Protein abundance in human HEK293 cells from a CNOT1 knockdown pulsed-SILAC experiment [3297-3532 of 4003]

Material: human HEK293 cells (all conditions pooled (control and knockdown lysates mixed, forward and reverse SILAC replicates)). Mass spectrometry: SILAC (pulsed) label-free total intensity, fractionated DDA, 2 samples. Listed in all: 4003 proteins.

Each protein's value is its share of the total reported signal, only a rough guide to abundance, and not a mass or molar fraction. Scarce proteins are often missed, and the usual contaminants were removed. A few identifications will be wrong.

- ACADVL	9.8 ppm
- CSNK1A1	9.8 ppm
- SBF1	9.7 ppm, detected in 1 of 2
- CEP20	9.7 ppm
- RSRC2	9.7 ppm, detected in 1 of 2
- ZNF24	9.7 ppm
- JAGN1	9.7 ppm
- ACAP2	9.7 ppm
- SLC35F6	9.7 ppm
- ZNF217	9.7 ppm
- NRBP1	9.7 ppm
- GOLGA2	9.7 ppm
- FOXP1	9.6 ppm, detected in 1 of 2
- BBLN	9.6 ppm, detected in 1 of 2
- FBLN1	9.6 ppm
- DPH5	9.6 ppm, detected in 1 of 2
- PARD6B	9.6 ppm, detected in 1 of 2
- GLRX	9.6 ppm
- LAGE3	9.5 ppm, detected in 1 of 2
- HSD17B12	9.5 ppm
- SLC25A24	9.5 ppm
- SMAD5/SMAD1	9.5 ppm
- SEH1L	9.5 ppm
- PLEKHA3	9.5 ppm, detected in 1 of 2
- PPP2R5A	9.5 ppm
- THTPA	9.5 ppm
- RNASEH1	9.4 ppm
- PPP2R5E	9.4 ppm, detected in 1 of 2
- ZNF48	9.4 ppm
- TEAD1/TEAD4	9.4 ppm
- TANC2	9.4 ppm
- CPS1	9.4 ppm
- ASDURF	9.3 ppm
- RAMAC	9.3 ppm, detected in 1 of 2
- VAC14	9.3 ppm
- RPL7L1	9.3 ppm
- MYO1E	9.3 ppm
- SETD2	9.3 ppm
- PINX1	9.3 ppm
- UBAC1	9.3 ppm
- SKIC3	9.2 ppm
- BBC3	9.2 ppm
- PPIL2	9.2 ppm
- RRP9	9.2 ppm
- PDXP	9.2 ppm, detected in 1 of 2
- GSK3B	9.2 ppm
- ASCC2	9.1 ppm
- ANAPC10	9.1 ppm
- NSD1	9.1 ppm
- SHQ1	9.1 ppm
- DERPC	9 ppm
- PYGB	9 ppm
- POLR2E	9 ppm
- OPA1	9 ppm
- NFKB1	9 ppm
- MAN2B1	9 ppm
- MRPL49	9 ppm, detected in 1 of 2
- HEATR5B	9 ppm, detected in 1 of 2
- RMND5A	9 ppm
- PNKP	9 ppm
- PRKCA	9 ppm, detected in 1 of 2
- PRIM2	8.9 ppm
- YEATS4	8.9 ppm
- NUDT12	8.9 ppm
- HMG20B	8.9 ppm
- POLA2	8.9 ppm
- PTPRF	8.9 ppm
- HDAC2	8.9 ppm
- TP53	8.9 ppm
- RNF146	8.9 ppm
- DHCR7	8.9 ppm, detected in 1 of 2
- PRPF38A	8.9 ppm
- CFAP36	8.9 ppm
- FECH	8.9 ppm
- PTPN23	8.8 ppm
- BID	8.8 ppm, detected in 1 of 2
- POC5	8.8 ppm, detected in 1 of 2
- KIF4A/KIF4B	8.8 ppm
- PEX5	8.8 ppm, detected in 1 of 2
- GTF2E2	8.8 ppm, detected in 1 of 2
- NUFIP1	8.8 ppm
- NKAP	8.8 ppm
- HTT	8.7 ppm
- BRAT1	8.7 ppm, detected in 1 of 2
- JMY	8.7 ppm
- GOLGA1	8.7 ppm, detected in 1 of 2
- EXOC1	8.7 ppm
- ACOX1	8.7 ppm, detected in 1 of 2
- CACTIN	8.7 ppm
- NPAT	8.6 ppm, detected in 1 of 2
- GOPC	8.6 ppm
- ANKFY1	8.6 ppm
- WASHC2C	8.6 ppm
- HLCS	8.6 ppm, detected in 1 of 2
- CENPH	8.6 ppm
- STAU2	8.6 ppm, detected in 1 of 2
- ESF1	8.5 ppm, detected in 1 of 2
- H3-3A/H3-5	8.5 ppm, detected in 1 of 2
- LRRC57	8.5 ppm, detected in 1 of 2
- CAPN2	8.5 ppm
- PKP4	8.5 ppm
- CCN3	8.5 ppm
- SHROOM1	8.5 ppm
- NIFK	8.5 ppm
- EXOSC9	8.4 ppm, detected in 1 of 2
- ANXA2/ANXA2P2	8.4 ppm, detected in 1 of 2
- CPVL	8.4 ppm
- FKBP7	8.4 ppm
- PUS3	8.4 ppm, detected in 1 of 2
- OSBPL8	8.4 ppm, detected in 1 of 2
- MRPL18	8.4 ppm
- APP	8.4 ppm
- PARVA	8.4 ppm
- DDX39A	8.4 ppm, detected in 1 of 2
- TBCD	8.4 ppm
- HNRNPH2	8.3 ppm
- NEK9	8.3 ppm
- UPF2	8.3 ppm, detected in 1 of 2
- ACSL1	8.3 ppm
- SCAMP4	8.3 ppm
- SCNM1	8.3 ppm
- USP36	8.2 ppm
- SWAP70	8.2 ppm
- CDC42BPB	8.2 ppm
- STXBP4	8.2 ppm
- SMPD4	8.2 ppm
- GCFC2	8.2 ppm
- PRMT3	8.2 ppm
- ADAT2	8.2 ppm
- CPSF4	8.2 ppm, detected in 1 of 2
- HSF2	8.2 ppm
- NECTIN2	8.1 ppm
- CNOT10	8.1 ppm
- CENPV	8.1 ppm
- CXXC1	8.1 ppm, detected in 1 of 2
- PTPN13	8.1 ppm
- APTX	8.1 ppm
- FOXO1/FOXO4	8.1 ppm
- MT-ATP6	8 ppm
- WDR6	8 ppm, detected in 1 of 2
- WBP4	8 ppm, detected in 1 of 2
- RNF25	8 ppm
- ABHD10	8 ppm
- EPHB4	7.9 ppm, detected in 1 of 2
- CDK5	7.9 ppm, detected in 1 of 2
- ACTR5	7.9 ppm
- POR	7.9 ppm, detected in 1 of 2
- FHIT	7.9 ppm
- UBAP1	7.9 ppm
- ANKZF1	7.8 ppm
- PPP2R5C	7.8 ppm
- KAT7	7.8 ppm, detected in 1 of 2
- RABAC1	7.8 ppm
- LENG9	7.8 ppm
- PI4K2A	7.7 ppm
- GOLGA6L9	7.7 ppm
- SMARCAD1	7.7 ppm
- ARID3A	7.7 ppm, detected in 1 of 2
- ZFC3H1	7.7 ppm, detected in 1 of 2
- EPS8	7.7 ppm
- ARHGAP5	7.7 ppm
- GFUS	7.7 ppm
- PPM1F	7.7 ppm
- MVB12A	7.6 ppm, detected in 1 of 2
- SPATS2L	7.6 ppm, detected in 1 of 2
- POLR3B	7.6 ppm
- SLC25A13	7.6 ppm
- RBL1	7.6 ppm, detected in 1 of 2
- KNL1	7.6 ppm, detected in 1 of 2
- ICE1	7.6 ppm
- ATP5MC1/ATP5MC2/ATP5MC3	7.5 ppm
- SYNCRIP	7.5 ppm, detected in 1 of 2
- PCYT1A	7.5 ppm
- NFYC	7.5 ppm, detected in 1 of 2
- HSD17B8	7.5 ppm, detected in 1 of 2
- AP1G1	7.5 ppm
- HAUS6	7.5 ppm
- MRPS2	7.4 ppm
- DDX3X	7.4 ppm, detected in 1 of 2
- CRELD2	7.4 ppm
- DHX37	7.4 ppm
- MASTL	7.4 ppm
- OTUD6B	7.4 ppm, detected in 1 of 2
- ITGA6	7.4 ppm
- SH3BP5L	7.4 ppm
- RNPC3	7.4 ppm, detected in 1 of 2
- TCF12	7.4 ppm
- ALAS1	7.4 ppm, detected in 1 of 2
- LRWD1	7.3 ppm
- NLN	7.3 ppm, detected in 1 of 2
- MRPS34	7.3 ppm
- TM9SF2	7.3 ppm
- SNTB2	7.3 ppm, detected in 1 of 2
- PHF8	7.3 ppm
- USP24	7.3 ppm, detected in 1 of 2
- CTCF	7.2 ppm
- CRTC3	7.2 ppm, detected in 1 of 2
- ASAP2	7.2 ppm, detected in 1 of 2
- MLLT1	7.2 ppm
- FOXO3	7.2 ppm
- DERA	7.2 ppm
- POMK	7.2 ppm
- APOL2	7.2 ppm, detected in 1 of 2
- NAPRT	7.2 ppm
- G6PD	7.1 ppm
- CPSF2	7.1 ppm, detected in 1 of 2
- MEAF6	7.1 ppm
- MAGED1	7 ppm
- DNAJB12	7 ppm
- PDF	7 ppm, detected in 1 of 2
- ZNF687	7 ppm
- IGFBP2	7 ppm
- BCKDK	7 ppm
- PRMT7	7 ppm, detected in 1 of 2
- POLR2I	6.9 ppm
- KMT2C	6.9 ppm
- NAA50	6.9 ppm
- UTP14A	6.9 ppm, detected in 1 of 2
- LSR	6.9 ppm
- MLLT3	6.9 ppm, detected in 1 of 2
- CAPN15	6.9 ppm
- DCTN4	6.9 ppm
- PUF60	6.8 ppm, detected in 1 of 2
- MEX3B/MEX3A/MEX3D/…	6.8 ppm
- NCKIPSD	6.8 ppm
- RCOR1	6.8 ppm, detected in 1 of 2
- MAPRE3	6.8 ppm
- AHNAK2	6.8 ppm
- RRP8	6.8 ppm, detected in 1 of 2
- MCAT	6.8 ppm, detected in 1 of 2
- NDC80	6.8 ppm
- PDCD11	6.8 ppm
- GEMIN2	6.7 ppm, detected in 1 of 2
- VPS26A	6.7 ppm
- EPB41L2	6.7 ppm, detected in 1 of 2
- MFF	6.7 ppm